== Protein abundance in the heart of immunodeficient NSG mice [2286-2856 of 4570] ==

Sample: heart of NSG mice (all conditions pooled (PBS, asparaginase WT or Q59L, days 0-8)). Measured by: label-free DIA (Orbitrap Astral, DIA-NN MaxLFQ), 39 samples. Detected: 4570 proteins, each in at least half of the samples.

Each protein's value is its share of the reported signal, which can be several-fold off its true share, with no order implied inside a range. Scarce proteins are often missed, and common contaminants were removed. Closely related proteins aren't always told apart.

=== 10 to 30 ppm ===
gene	protein name
Aak1	AP2-associated protein kinase 1
Aarsd1	Alanyl-tRNA editing protein Aarsd1
Abcf2	ATP-binding cassette sub-family F member 2
Abcf3	ATP-binding cassette sub-family F member 3
Abi1	Abl interactor 1
Abi3bp	ABI family member 3 binding protein
Acacb	Acetyl-CoA carboxylase 2
Acbd3	Golgi resident protein GCP60
Acly	ATP-citrate synthase
Acss2	Acetyl-coenzyme A synthetase, cytoplasmic
Actr10	Actin-related protein 10
Actr3b	Actin-related protein 3B
Adam10	Disintegrin and metalloproteinase domain-containing protein 10
Adamtsl5	ADAMTS-like 5
Adap1	ArfGAP with dual PH domains 1
Adck1	AarF domain-containing protein kinase 1
Add2	Beta-adducin
Adss2	Adenylosuccinate synthetase isozyme 2
Agt	Angiotensinogen
AI182371	Expressed sequence AI182371
Akap8	A-kinase anchor protein 8
Aldh16a1	Aldehyde dehydrogenase family 16 member A1
Alkbh3	Alpha-ketoglutarate-dependent dioxygenase alkB homolog 3
Alox12	Polyunsaturated fatty acid lipoxygenase ALOX12
Alpl	Alkaline phosphatase, tissue-nonspecific isozyme
Ambp	Protein AMBP
Ampd3	AMP deaminase 3
Ap3b1	AP-3 complex subunit beta-1
Api5	Apoptosis inhibitor 5
Appl2	DCC-interacting protein 13-beta
Araf	Serine/threonine-protein kinase A-Raf
Arf4	ADP-ribosylation factor 4
Arf6	ADP-ribosylation factor 6
Arhgap1	Rho GTPase-activating protein 1
Arhgap29	Rho GTPase-activating protein 29
Arhgef1	Rho guanine nucleotide exchange factor 1
Arhgef7	Rho guanine nucleotide exchange factor 7
Arl2	ADP-ribosylation factor-like protein 2
Asl	Argininosuccinate lyase
Atad2	ATPase family AAA domain-containing protein 2
Atp2b4	Plasma membrane calcium-transporting ATPase 4
Atp6v0a1	V-type proton ATPase 116 kDa subunit a 1
Atp6v1d	V-type proton ATPase subunit D
Atp8a1	Phospholipid-transporting ATPase IA
Atpaf2	ATP synthase mitochondrial F1 complex assembly factor 2
Atxn2	Ataxin-2
Atxn2l	Ataxin-2-like protein
Bag1	BAG family molecular chaperone regulator 1
Bax	Apoptosis regulator BAX
BC034090	cDNA sequence BC034090
Bles03	UPF0696 protein C11orf68 homolog
Bnip3	BCL2/adenovirus E1B 19 kDa protein-interacting protein 3
Bod1l	Biorientation of chromosomes in cell division protein 1-like 1
Borcs5	BLOC-1-related complex subunit 5
Bzw1	eIF5-mimic protein 2
C4bpa	C4b-binding protein
C6	Complement component C6
C8g	Complement component C8 gamma chain
C9	Complement component C9
Cacna1s	Voltage-dependent L-type calcium channel subunit alpha-1S
Cacnb1	Voltage-dependent L-type calcium channel subunit beta-1
Cacnb2	Voltage-dependent L-type calcium channel subunit beta-2
Cad	Multifunctional protein CAD
Camk2a	Calcium/calmodulin-dependent protein kinase type II subunit alpha
Capn2	Calpain-2 catalytic subunit
Card19	Caspase recruitment domain-containing protein 19
Carm1	Histone-arginine methyltransferase CARM1
Casp3	Caspase-3
Cbr3	Carbonyl reductase [NADPH] 3
Cc2d1b	Coiled-coil and C2 domain-containing protein 1B
Ccdc22	Coiled-coil domain-containing protein 22
Ccdc51	Mitochondrial potassium channel
Ccdc93	Coiled-coil domain-containing protein 93
Ccs	Copper chaperone for superoxide dismutase
Cct6b	T-complex protein 1 subunit zeta-2
Cd2ap	CD2-associated protein
Cd34	Hematopoietic progenitor cell antigen CD34
Cd38	ADP-ribosyl cyclase/cyclic ADP-ribose hydrolase 1
Cdc42ep1	Cdc42 effector protein 1
Cdk5	Cyclin-dependent kinase 5
Cdnf	Cerebral dopamine neurotrophic factor
Cenpv	Centromere protein V
Cep85	Centrosomal protein of 85 kDa
Cetn2	Centrin-2
Cfap184	Cilia- and flagella-associated protein 184
Cfdp1	Craniofacial development protein 1
Cgnl1	Cingulin-like protein 1
Chp1	Calcineurin B homologous protein 1
Chtop	Chromatin target of PRMT1 protein
Cmas	N-acylneuraminate cytidylyltransferase
Cnn2	Calponin-2
Cnot3	CCR4-NOT transcription complex subunit 3
Cnst	Consortin
Coasy	Bifunctional coenzyme A synthase
Cog6	Conserved oligomeric Golgi complex subunit 6
Col5a1	Collagen alpha-1(V) chain
Colgalt1	Procollagen galactosyltransferase 1
Commd2	COMM domain-containing protein 2
Copb1	Coatomer subunit beta
Copz1	Coatomer subunit zeta-1
Cox15	Heme A synthase COX15
Cpn1	Carboxypeptidase N catalytic chain
Cpsf7	Cleavage and polyadenylation specificity factor subunit 7
Cr1l	Complement component receptor 1-like protein
Csad	Cysteine sulfinic acid decarboxylase
Csdc2	Cold shock domain-containing protein C2
Cse1l	Exportin-2
Csnk2a2	Casein kinase II subunit alpha'
Cspg4	Chondroitin sulfate proteoglycan 4
Cstf2	Cleavage stimulation factor subunit 2
Ctsa	Lysosomal protective protein
Cuedc1	CUE domain-containing protein 1
Cuedc2	CUE domain-containing protein 2
Cul1	Cullin-1
Cyp27a1	Sterol 26-hydroxylase, mitochondrial
Cyp2d22	Cytochrome P450
Cyrib	CYFIP-related Rac1 interactor B
Dbn1	Drebrin
Dcaf11	DDB1- and CUL4-associated factor 11
Dcun1d1	DCN1-like protein 1
Dcun1d2	DCN1-like protein 2
Ddi2	Protein DDI1 homolog 2
Ddo	D-aspartate oxidase
Ddx42	ATP-dependent RNA helicase DDX42
Denr	Density-regulated protein
Dffa	DNA fragmentation factor subunit alpha
Dis3l2	DIS3-like exonuclease 2
Dkc1	H/ACA ribonucleoprotein complex subunit DKC1
Dnaaf10	Dynein axonemal assembly factor 10
Dnajb5	DnaJ homolog subfamily B member 5
Dnajc24	DnaJ homolog subfamily C member 24
Dnajc30	DnaJ homolog subfamily C member 30, mitochondrial
Dpp8	Dipeptidyl peptidase 8
Dpp9	Dipeptidyl peptidase 9
Dst	Dystonin
Dtymk	Thymidylate kinase
Dusp23	Dual specificity protein phosphatase 23
Dync1li2	Cytoplasmic dynein 1 light intermediate chain 2
Dyrk1a	Dual specificity tyrosine-phosphorylation-regulated kinase 1A
Ears2	Nondiscriminating glutamyl-tRNA synthetase EARS2, mitochondrial
Ecm1	Extracellular matrix protein 1
Ecpas	Proteasome adapter and scaffold protein ECM29
Eef1akmt1	EEF1A lysine methyltransferase 1
Eef1e1	Eukaryotic translation elongation factor 1 epsilon-1
Efemp1	EGF-containing fibulin-like extracellular matrix protein 1
Efr3a	Protein EFR3 homolog A
Ehbp1l1	EH domain-binding protein 1-like protein 1
Ehhadh	Peroxisomal bifunctional enzyme
Eif1ax	Eukaryotic translation initiation factor 1A, X-chromosomal
Eif2a	Eukaryotic translation initiation factor 2A
Eif2b3	Translation initiation factor eIF2B subunit gamma
Eif3e	Eukaryotic translation initiation factor 3 subunit E
Eif3m	Eukaryotic translation initiation factor 3 subunit M
Eif4g2	Eukaryotic translation initiation factor 4 gamma 2
Eif5b	Eukaryotic translation initiation factor 5B
Eipr1	EARP and GARP complex-interacting protein 1
Elac2	Zinc phosphodiesterase ELAC protein 2
Eln	Elastin
Emc1	ER membrane protein complex subunit 1
Emc8	ER membrane protein complex subunit 8
Emilin1	EMILIN-1
Eng	Endoglin
Eno2	Gamma-enolase
Enpep	Glutamyl aminopeptidase
Entpd1	Ectonucleoside triphosphate diphosphohydrolase 1
Epn2	Epsin-2
Eppk1	Epiplakin
Ero1a	ERO1-like protein alpha
Etf1	Eukaryotic peptide chain release factor subunit 1
Exoc7	Exocyst complex component 7
Faf1	FAS-associated factor 1
FAM120A	Constitutive coactivator of PPAR-gamma-like protein 1
Fam234a	Protein FAM234A
Fam98b	Protein FAM98B
Fars2	Phenylalanine--tRNA ligase, mitochondrial
Fbln1	Fibulin-1
Fbxo22	F-box only protein 22
Fbxo40	F-box only protein 40
Fgl2	Fibroleukin
Fhit	Bis(5'-adenosyl)-triphosphatase
Fhl3	Four and a half LIM domains protein 3
Filip1	Filamin-A-interacting protein 1
Fitm1	Fat storage-inducing transmembrane protein 1
Fitm2	Acyl-coenzyme A diphosphatase FITM2
Fkbp5	Peptidyl-prolyl cis-trans isomerase FKBP5
Fkbp9	Peptidyl-prolyl cis-trans isomerase FKBP9
Flii	Protein flightless-1 homolog
Flot1	Flotillin-1
Fmr1	Fragile X messenger ribonucleoprotein 1
Fnbp1	Formin-binding protein 1
Fntb	Protein farnesyltransferase subunit beta
Foxred1	FAD-dependent oxidoreductase domain-containing protein 1
Fyco1	FYVE and coiled-coil domain-containing protein 1
Gba1	Lysosomal acid glucosylceramidase
Gbp9	Guanylate-binding protein 9
Gca	Grancalcin
Gdf10	Growth/differentiation factor 10
Gfm2	Ribosome-releasing factor 2, mitochondrial
Glb1	Beta-galactosidase
Gmppa	Mannose-1-phosphate guanylyltransferase regulatory subunit alpha
Gnaq	Guanine nucleotide-binding protein G(q) subunit alpha
Gns	N-acetylglucosamine-6-sulfatase
Golgb1	Golgin B1
Gsk3b	Glycogen synthase kinase-3 beta
Gstt1	Glutathione S-transferase theta-1
Gstt3	Glutathione S-transferase theta-3
Gtpbp1	GTP-binding protein 1
Guf1	Translation factor Guf1, mitochondrial
H2-Q9	H-2 class I histocompatibility antigen, Q9 alpha chain
H6pd	GDH/6PGL endoplasmic bifunctional protein
Hbs1l	HBS1-like protein
Hcfc1	Host cell factor 1
Hexa	Beta-hexosaminidase subunit alpha
Hmgb3	High mobility group protein B3
Hmgn2	Non-histone chromosomal protein HMG-17
Hmgn5	High mobility group nucleosome-binding domain-containing protein 5
Hnmt	Histamine N-methyltransferase
Hnrnpul1	Heterogeneous nuclear ribonucleoprotein U-like protein 1
Hs1bp3	HCLS1-binding protein 3
Hsd17b11	Estradiol 17-beta-dehydrogenase 11
Huwe1	E3 ubiquitin-protein ligase HUWE1
Iah1	Isoamyl acetate-hydrolyzing esterase 1 homolog
Igf2r	Cation-independent mannose-6-phosphate receptor
Igfals	Insulin-like growth factor-binding protein complex acid labile subunit
Ikbkg	NF-kappa-B essential modulator
Ilf2	Interleukin enhancer-binding factor 2
Inpp1	Inositol polyphosphate 1-phosphatase
Ints6	Integrator complex subunit 6
Irf2bpl	Probable E3 ubiquitin-protein ligase IRF2BPL
Irgm1	Immunity-related GTPase family M protein 1
Itga1	Integrin alpha-1
Itga5	Integrin alpha-5
Itsn1	Intersectin-1
Jpt2	Jupiter microtubule associated homolog 2
Kctd10	BTB/POZ domain-containing adapter for CUL3-mediated RhoA degradation protein 3
Kctd12	BTB/POZ domain-containing protein KCTD12
Klc1	Kinesin light chain 1
Kng2	HMW kininogen-II
Kpna4	Importin subunit alpha-3
Krt7	Keratin, type II cytoskeletal 7
Larp1b	La ribonucleoprotein 1B
Larp4b	La-related protein 4B
Lcmt1	Leucine carboxyl methyltransferase 1
Lgals9	Galectin-9
Lima1	LIM domain and actin-binding protein 1
Lipt2	Octanoyl-[acyl-carrier-protein]:protein N-octanoyltransferase LIPT2, mitochondrial
Lman1	Protein ERGIC-53
Lmod3	Leiomodin-3
Lnpk	Endoplasmic reticulum junction formation protein lunapark
Lpcat3	Lysophospholipid acyltransferase 5
Lrp1	Prolow-density lipoprotein receptor-related protein 1
Lrrc39	Leucine-rich repeat-containing protein 39
Lrrc47	Leucine-rich repeat-containing protein 47
Lrrc4b	Leucine-rich repeat-containing protein 4B
Lrrc59	Leucine-rich repeat-containing protein 59
Lsm14a	Protein LSM14 homolog A
Lsm4	U6 snRNA-associated Sm-like protein LSm4
Lyn	Tyrosine-protein kinase Lyn
Lztfl1	Leucine zipper transcription factor-like protein 1
Magohb	Protein mago nashi homolog 2
Manf	Mesencephalic astrocyte-derived neurotrophic factor
Maoa	Amine oxidase [flavin-containing] A
Map1s	Microtubule-associated protein 1S
Map2k1	Dual specificity mitogen-activated protein kinase kinase 1
Map7d1	MAP7 domain-containing protein 1
Mapk1	Mitogen-activated protein kinase 1
Mapk12	Mitogen-activated protein kinase 12
Mapk9	Mitogen-activated protein kinase 9
Mapkapk2	MAP kinase-activated protein kinase 2
Mark2	Serine/threonine-protein kinase MARK2
Mars2	Methionine--tRNA ligase, mitochondrial
Masp1	Mannan-binding lectin serine protease 1
Mat2b	Methionine adenosyltransferase 2 subunit beta
Me2	NAD-dependent malic enzyme, mitochondrial
Mgst1	Microsomal glutathione S-transferase 1
Mia2	Melanoma inhibitory activity protein 2
Mia3	Transport and Golgi organization protein 1 homolog
Mien1	Migration and invasion enhancer 1
Mipep	Mitochondrial intermediate peptidase
Mogs	Mannosyl-oligosaccharide glucosidase
Mov10	Putative helicase MOV-10
Mpl	Thrombopoietin receptor
Mrc1	Macrophage mannose receptor 1
Mri1	Methylthioribose-1-phosphate isomerase
Mrpl11	Large ribosomal subunit protein uL11m
Mrpl16	Large ribosomal subunit protein uL16m
Mrpl30	Large ribosomal subunit protein uL30m
Mrpl32	Large ribosomal subunit protein bL32m
Mrps10	Small ribosomal subunit protein uS10m
Mrps18c	Small ribosomal subunit protein bS18m
Mrps21	Small ribosomal subunit protein bS21m
Mrps35	Small ribosomal subunit protein mS35
Mrps7	Small ribosomal subunit protein uS7m
Mtif2	Translation initiation factor IF-2, mitochondrial
Mtpn	Myotrophin
Mtr	Methionine synthase
Mtrf1l	Peptide chain release factor 1-like, mitochondrial
Mttp	Microsomal triglyceride transfer protein large subunit
Mtus2	Microtubule-associated tumor suppressor candidate 2 homolog
Myo1b	Unconventional myosin-Ib
Myo1e	Unconventional myosin-Ie
Naa10	N-alpha-acetyltransferase 10
Naa15	N-alpha-acetyltransferase 15, NatA auxiliary subunit
Naa50	N-alpha-acetyltransferase 50
Nasp	Nuclear autoantigenic sperm protein
Ncam1	Neural cell adhesion molecule 1
Ndel1	Nuclear distribution protein nudE-like 1
Ndrg1	Protein NDRG1
Necap1	Adaptin ear-binding coat-associated protein 1
Nes	Nestin
Ngrn	Neugrin
Nherf1	Na(+)/H(+) exchange regulatory cofactor NHE-RF1
Nhlrc1	E3 ubiquitin-protein ligase NHLRC1
Nkapd1	NKAP domain containing 1
Nlgn4l	Neuroligin 4-like
Nme3	Nucleoside diphosphate kinase 3
Nmt2	Glycylpeptide N-tetradecanoyltransferase 2
Nop56	Nucleolar protein 56
Nop58	Nucleolar protein 58
Nos3	Nitric oxide synthase 3
Nsun2	RNA cytosine C(5)-methyltransferase NSUN2
Nt5c1a	Cytosolic 5'-nucleotidase 1A
Nt5c3b	7-methylguanosine phosphate-specific 5'-nucleotidase
Nudcd1	NudC domain-containing protein 1
Nudt21	Cleavage and polyadenylation specificity factor subunit 5
Nudt5	ADP-sugar pyrophosphatase
Nup54	Nuclear pore complex protein Nup54
Ogfr	Opioid growth factor receptor
Ogt	UDP-N-acetylglucosamine--peptide N-acetylglucosaminyltransferase 110 kDa subunit
Osbpl9	Oxysterol-binding protein-related protein 9
Pacsin1	Protein kinase C and casein kinase substrate in neurons protein 1
Pals2	Protein PALS2
Paox	Peroxisomal N(1)-acetyl-spermine/spermidine oxidase
Parl	Presenilin-associated rhomboid-like protein, mitochondrial
Pcbd1	Pterin-4-alpha-carbinolamine dehydratase
Pcdh1	Protocadherin 1
Pcyox1	Prenylcysteine oxidase 1
Pdcd10	Programmed cell death protein 10
Pdcl3	Phosducin-like protein 3
Pex39	Peroxisomal biogenesis factor 39
Pgam5	Serine/threonine-protein phosphatase PGAM5, mitochondrial
Pggt1b	Geranylgeranyl transferase type-1 subunit beta
Pgm3	Phosphoacetylglucosamine mutase
Pgs1	CDP-diacylglycerol--glycerol-3-phosphate 3-phosphatidyltransferase, mitochondrial
Phkb	Phosphorylase b kinase regulatory subunit beta
Phldb1	Pleckstrin homology-like domain family B member 1
Phykpl	5-phosphohydroxy-L-lysine phospho-lyase
Pi4ka	Phosphatidylinositol 4-kinase alpha
Pigs	GPI-anchor transamidase component PIGS
Pih1d1	PIH1 domain-containing protein 1
Pip4k2a	Phosphatidylinositol 5-phosphate 4-kinase type-2 alpha
Pitpnb	Phosphatidylinositol transfer protein beta isoform
Pklr	Pyruvate kinase PKLR
Pla2g15	Lysosomal phospholipase A and acyltransferase
Plaat3	Phospholipase A and acyltransferase 3
Plbd2	Putative phospholipase B-like 2
Plcb3	1-phosphatidylinositol 4,5-bisphosphate phosphodiesterase beta-3
Plcb4	1-phosphatidylinositol 4,5-bisphosphate phosphodiesterase
Plcg1	1-phosphatidylinositol 4,5-bisphosphate phosphodiesterase gamma-1
Plgrkt	Plasminogen receptor (KT)
Plin5	Perilipin-5
Plod3	Multifunctional procollagen lysine hydroxylase and glycosyltransferase LH3
Pm20d1	N-fatty-acyl-amino acid synthase/hydrolase PM20D1
Pnkp	Bifunctional polynucleotide phosphatase/kinase
Pofut1	GDP-fucose protein O-fucosyltransferase 1
Pofut2	GDP-fucose protein O-fucosyltransferase 2
Polrmt	DNA-directed RNA polymerase, mitochondrial
Pon3	Serum paraoxonase/lactonase 3
Popdc1	Popeye domain-containing protein 1
Ppcs	Phosphopantothenate--cysteine ligase
Ppic	Peptidyl-prolyl cis-trans isomerase C
Ppie	Peptidyl-prolyl cis-trans isomerase E
Ppox	Protoporphyrinogen oxidase
Ppp1r11	E3 ubiquitin-protein ligase PPP1R11
Ppt2	Lysosomal thioesterase PPT2
Pqbp1	Polyglutamine-binding protein 1
Preb	Guanine nucleotide-exchange factor SEC12
Prkab1	5'-AMP-activated protein kinase subunit beta-1
Prpf40a	Pre-mRNA-processing factor 40 homolog A
Prpsap1	Phosphoribosyl pyrophosphate synthase-associated protein 1
Prrc1	Protein PRRC1
Prrc2c	Protein PRRC2C
Prune1	Exopolyphosphatase PRUNE1
Prune2	Protein prune homolog 2
Psme2	Proteasome activator complex subunit 2
Psmg3	Proteasome assembly chaperone 3
Pspc1	Paraspeckle component 1
Ptcd3	Small ribosomal subunit protein mS39
Ptgfrn	Prostaglandin F2 receptor negative regulator
Ptgs1	Prostaglandin G/H synthase 1
Purb	Transcriptional regulator protein Pur-beta
Pxmp2	Peroxisomal membrane protein 2
Pygl	Glycogen phosphorylase, liver form
Pyroxd2	Pyridine nucleotide-disulfide oxidoreductase domain-containing protein 2
Q8C3W1	Uncharacterized protein C1orf198 homolog
Q8WUR0	Protein C19orf12 homolog
Q9CRC3	UPF0235 protein C15orf40 homolog
Q9CWB7	Glutaredoxin-like protein C5orf63 homolog
Q9D7E4	UPF0449 protein C19orf25 homolog
Rab12	Ras-related protein Rab-12
Rab22a	Ras-related protein Rab-22A
Rab37	Ras-related protein Rab-37
Rab3a	Ras-related protein Rab-3A
Rab3c	Ras-related protein Rab-3C
Rab3ip	Rab-3A-interacting protein
Rab4b	Ras-related protein Rab-4B
Rab9a	Ras-related protein Rab-9A
Rabep1	Rab GTPase-binding effector protein 1
Rabep2	Rab GTPase-binding effector protein 2
Rabggtb	Geranylgeranyl transferase type-2 subunit beta
Raly	RNA-binding protein Raly
Ranbp2	E3 SUMO-protein ligase RanBP2
Ranbp3	Ran-binding protein 3
Rap1a	Ras-related protein Rap-1A
Rap1gds1	Rap1 GTPase-GDP dissociation stimulator 1
Rars2	Probable arginine--tRNA ligase, mitochondrial
Rbm10	RNA-binding protein 10
Rbm12	RNA-binding protein 12
Rbm22	Pre-mRNA-splicing factor RBM22
Rbm25	RNA-binding protein 25
Rbpms2	RNA-binding protein with multiple splicing 2
Rer1	Protein RER1
Rfk	Riboflavin kinase
Rheb	GTP-binding protein Rheb
Rmnd1	Required for meiotic nuclear division protein 1 homolog
Rnaset2a/Rnaset2b	Ribonuclease T2-A
Rnf214	RING finger protein 214
Rnls	Renalase
Rnmt	mRNA cap guanine-N(7) methyltransferase
Rock1	Rho-associated protein kinase 1
Rock2	Rho-associated protein kinase 2
Rps17	Small ribosomal subunit protein eS17
Rps6ka3	Ribosomal protein S6 kinase alpha-3
Rraga	Ras-related GTP-binding protein A
Rragc	Ras-related GTP-binding protein C
Rtf1	RNA polymerase-associated protein RTF1 homolog
Rufy1	RUN and FYVE domain-containing protein 1
Rwdd4	RWD domain-containing protein 4
S100a4	Protein S100-A4
Sae1	SUMO-activating enzyme subunit 1
Sardh	Sarcosine dehydrogenase, mitochondrial
Sars2	Serine--tRNA ligase, mitochondrial
Sart3	Spliceosome associated factor 3, U4/U6 recycling protein
Scamp3	Secretory carrier-associated membrane protein 3
Scarb2	Lysosome membrane protein 2
Sco2	Protein SCO2 homolog, mitochondrial
Sdf2	Stromal cell-derived factor 2
Sec16a	Protein transport protein Sec16A
Sec24b	SEC24 homolog B, COPII coat complex component
Sec31b	Protein transport protein Sec31B
Sec61b	Protein transport protein Sec61 subunit beta
Seh1l	Nucleoporin SEH1
Selenom	Selenoprotein M
Septin4	Septin-4
Setd3	Actin-histidine N-methyltransferase
Setd7	Histone-lysine N-methyltransferase SETD7
Sf3a3	Splicing factor 3A subunit 3
Sfxn3	Sideroflexin-3
Sh3bgrl2	SH3 domain-binding glutamic acid-rich-like protein 2
Sh3gl1	Endophilin-A2
Shank3	SH3 and multiple ankyrin repeat domains protein 3
Sirt2	NAD-dependent protein deacetylase sirtuin-2
Slain2	SLAIN motif-containing protein 2
Slc12a2	Solute carrier family 12 member 2
Slc20a2	Sodium-dependent phosphate transporter 2
Slc25a1	Tricarboxylate transport protein, mitochondrial
Slc25a10	Mitochondrial dicarboxylate carrier
Slc25a34	Solute carrier family 25 member 34
Slc25a51	Mitochondrial nicotinamide adenine dinucleotide transporter SLC25A51
Slk	STE20-like serine/threonine-protein kinase
Smc1a	Structural maintenance of chromosomes protein 1A
Smpdl3a	Cyclic GMP-AMP phosphodiesterase SMPDL3A
Smtn	Smoothelin
Smyd2	N-lysine methyltransferase SMYD2
Snf8	Vacuolar-sorting protein SNF8
Snrpa	U1 small nuclear ribonucleoprotein A
Sntb2	Beta-2-syntrophin
Snu13	NHP2-like protein 1
Snx1	Sorting nexin-1
Snx12	Sorting nexin-12
Snx15	Sorting nexin-15
Snx27	Sorting nexin-27
Son	Protein SON
Sparc	SPARC
Sparcl1	SPARC-like protein 1
Spart	Spartin
Spcs3	Signal peptidase complex subunit 3
Spg7	Mitochondrial inner membrane m-AAA protease component paraplegin
Spon1	Spondin-1
Sqstm1	Sequestosome-1
Src	Proto-oncogene tyrosine-protein kinase Src
Srrm2	Serine/arginine repetitive matrix protein 2
Srrt	Serrate RNA effector molecule homolog
Srsf10	Serine/arginine-rich splicing factor 10
Ssr1	Translocon-associated protein subunit alpha
Ssr4	Translocon-associated protein subunit delta
Stam	Signal transducing adapter molecule 1
Stat3	Signal transducer and activator of transcription 3
Stau1	Double-stranded RNA-binding protein Staufen homolog 1
Stk24	Serine/threonine-protein kinase 24
Stk3	Serine/threonine-protein kinase 3
Strn	Striatin
Strn4	Striatin-4
Stt3a	Dolichyl-diphosphooligosaccharide--protein glycosyltransferase subunit STT3A
Sun1	SUN domain-containing protein 1
Syne1	Nesprin-1
Syngr3	Synaptogyrin-3
Synj1	Synaptojanin-1
Synm	Synemin
Tbc1d15	TBC1 domain family member 15
Tcerg1	Transcription elongation regulator 1
Tesc	Calcineurin B homologous protein 3
Tfrc	Transferrin receptor protein 1
Thnsl1	Threonine synthase-like 1
Timm23	Mitochondrial import inner membrane translocase subunit Tim23
Tkfc	Triokinase/FMN cyclase
Tm9sf4	Transmembrane 9 superfamily member 4
Tmed2	Transmembrane emp24 domain-containing protein 2
Tmem126b	Complex I assembly factor TMEM126B, mitochondrial
Tmem186	Transmembrane protein 186
Tmem43	Transmembrane protein 43
Tmf1	TATA element modulatory factor
Tmx1	Thioredoxin-related transmembrane protein 1
Tnip1	TNFAIP3-interacting protein 1
Tns2	Tensin-2
Tom1l1	TOM1-like protein 1
Top1	DNA topoisomerase 1
Top2b	DNA topoisomerase 2-beta
Tor1aip1	Torsin-1A-interacting protein 1
Trappc2l	Trafficking protein particle complex subunit 2-like protein
Trappc4	Trafficking protein particle complex subunit 4
Trip11	Thyroid hormone receptor interactor 11
Trmt10c	tRNA methyltransferase 10 homolog C
Tsc22d3	TSC22 domain family protein 3
Tsfm	Elongation factor Ts, mitochondrial
Tubb4a	Tubulin beta-4A chain
Tubb6	Tubulin beta-6 chain
Txndc9	Thioredoxin domain-containing protein 9
Ube2i	SUMO-conjugating enzyme UBC9
Ublcp1	Ubiquitin-like domain-containing CTD phosphatase 1
Uchl5	Ubiquitin carboxyl-terminal hydrolase isozyme L5
Ufl1	E3 UFM1-protein ligase 1
Umps	Uridine 5'-monophosphate synthase
Uso1	General vesicular transport factor p115
Usp13	Ubiquitin carboxyl-terminal hydrolase 13
Usp28	Ubiquitin carboxyl-terminal hydrolase 28
Usp47	Ubiquitin carboxyl-terminal hydrolase 47
Usp8	Ubiquitin carboxyl-terminal hydrolase 8
Usp9x	Ubiquitin carboxyl-terminal hydrolase 9X
Utrn	Utrophin
Vars1	Valine--tRNA ligase
Vcpip1	Deubiquitinating protein VCPIP1
Vma21	Vacuolar ATPase assembly integral membrane protein Vma21
Vps13d	Vacuolar protein sorting 13D
Vta1	Vacuolar protein sorting-associated protein VTA1 homolog
Wasf2	Actin-binding protein WASF2
Washc2	WASH complex subunit 2
Washc4	WASH complex subunit 4
Wasl	Actin nucleation-promoting factor WASL
Wdr37	WD repeat-containing protein 37
Wdr77	Methylosome protein WDR77
Wipf3	WAS/WASL-interacting protein family member 3
Wnk1	Serine/threonine-protein kinase WNK1
Xpo1	Exportin-1
Ykt6	Synaptobrevin homolog YKT6
Yme1l1	ATP-dependent zinc metalloprotease YME1L1
Ythdf3	YTH domain-containing family protein 3
Zbtb8os	Protein archease
Zc3h15	Zinc finger CCCH domain-containing protein 15
Zfand1	AN1-type zinc finger protein 1
Znf574	Zinc finger protein 574